## THG1L – tRNA(His) guanylyltransferase, Sus scrofa

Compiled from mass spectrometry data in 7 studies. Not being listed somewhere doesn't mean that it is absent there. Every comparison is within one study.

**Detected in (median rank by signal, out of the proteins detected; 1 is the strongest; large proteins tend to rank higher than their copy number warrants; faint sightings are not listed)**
cecum — rank 2200 of 3500 (1 study)
lung — rank 3000 of 6100 (1 study)
pituitary gland — rank 3100 of 6400 (1 study)
liver — rank 3400 of 5600 (1 study)
lung — rank 3200 of 4600 (1 study)
pancreatic ductal organoids — rank 4500 of 8300 (1 study)
anterior pituitary cells — rank 4400 of 6400 (1 study)